# Usp10, Ubiquitin carboxyl-terminal hydrolase 10, Rattus norvegicus [Q3KR59]

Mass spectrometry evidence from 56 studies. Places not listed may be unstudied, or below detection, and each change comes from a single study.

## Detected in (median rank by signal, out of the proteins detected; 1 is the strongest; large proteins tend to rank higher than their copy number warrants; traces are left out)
- heart primordium  #810 of 7200 (1 study)
- primitive heart tube  #1000 of 7100 (1 study)
- astrocytes  #980 of 3700 (1 study)
- heart ventricle  #1000 of 2100 (1 study)
- cortical neurons  #1500 of 4700 (1 study)
- INS-1 832/13 cells  #1300 of 3200 (1 study)
- bone marrow mesenchymal stromal cells  #2000 of 7300 (1 study)
- kidney  #1800 of 5100 (5 studies, 1800 to 2100)
- PC12 cells  #1500 of 3600 (3 studies, 1200 to 2000)
- submandibular gland  #1900 of 4700 (1 study)
- left ventricle  #2000 of 5400 (1 study)
- RCS cells  #1600 of 3400 (1 study)
- INS-1 cells  #2000 of 5000 (1 study)
- INS-1E cells  #3000 of 10000 (1 study)
- right ventricle  #2200 of 5300 (1 study)
- skeletal muscle  #1700 of 3400 (1 study)
- heart  #2400 of 6400 (3 studies, 1700 to 2900)
- cardiomyocytes  #2100 of 4700 (2 studies, 2100 to 2200)
- NR8383 cells  #2400 of 6000 (1 study)
- right atrium  #2400 of 5700 (1 study)
- liver  #2100 of 4100 (5 studies, 890 to 2800)
- ovary  #1600 of 2400 (1 study)
- nucleus accumbens  #2500 of 5900 (2 studies, 2400 to 2700)
- cerebellum molecular layer  #2400 of 5100 (1 study)
- medial prefrontal cortex  #2300 of 4500 (1 study)
- lung  #3000 of 7600 (2 studies, 2800 to 3200)
- hippocampus  #2600 of 5600 (5 studies, 2100 to 3500)
- left atrium  #2600 of 5600 (1 study)
- neurointermediate lobe of pituitary  #3100 of 7400 (2 studies, 3000 to 3100)
- medial amygdala  #2400 of 4500 (1 study)
- cultured neuronal cells  #2900 of 6300 (1 study)
- heart left ventricle  #2100 of 3400 (3 studies, 1600 to 2600)
- brain  #2800 of 5700 (2 studies, 1300 to 4200)
- prostate  #2300 of 3900 (1 study)
- lateral septum  #2400 of 3800 (1 study)
- atrial cardiomyocytes  #2600 of 4400 (1 study)
- cerebellar white matter  #2800 of 4900 (1 study)
- testis  #3000 of 5600 (1 study)
- spinal cord  #3300 of 6600 (3 studies, 3000 to 3300)
- R28 cells  #2800 of 4200 (1 study)
- frontal cortex  #3700 of 6700 (1 study)
- kidney tubules  #3600 of 5900 (1 study)

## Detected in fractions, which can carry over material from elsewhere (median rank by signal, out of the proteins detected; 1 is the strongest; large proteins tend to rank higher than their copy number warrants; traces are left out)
- INS-1E cells, membranes  #1700 of 9300 (1 study)
- L6 myoblasts, membranes  #1600 of 6200 (1 study)
- INS-1E cells, nucleus  #2600 of 9300 (1 study)

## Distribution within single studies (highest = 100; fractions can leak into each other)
- fractions of INS-1E cells: membranes 100, nucleus 59, whole 47, cytoplasm 29

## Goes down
- 7-day myotubes vs undifferentiated myoblasts — membrane-enriched fraction of rat L6 myoblast cell line differentiated into myotubes — 1.3x (n=3)
- Torin1 vs untreated, Fam134a/b/c triple knockout — rat RCS chondrosarcoma cells — 1.6x (n=4)

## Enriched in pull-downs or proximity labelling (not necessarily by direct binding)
- UV crosslinked vs non-crosslinked, phenylephrine-treated cells — RNA-interactome-capture pull-downs from cultured neonatal rat cardiomyocytes — 2.7x (n=2)

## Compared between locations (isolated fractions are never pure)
- cytoplasm vs total lysate — Rattus norvegicus INS-1E cells — 2x lower (n=3)
- membrane fraction vs total lysate — Rattus norvegicus INS-1E cells — 1.6x higher (n=3)
- left atrium vs left ventricle — heart tissue of rats — 1.7x lower (n=3)
- lung vs kidney — Rattus norvegicus — 1.9x lower (n=4)
- testis vs kidney — Rattus norvegicus — 1.8x lower (n=4)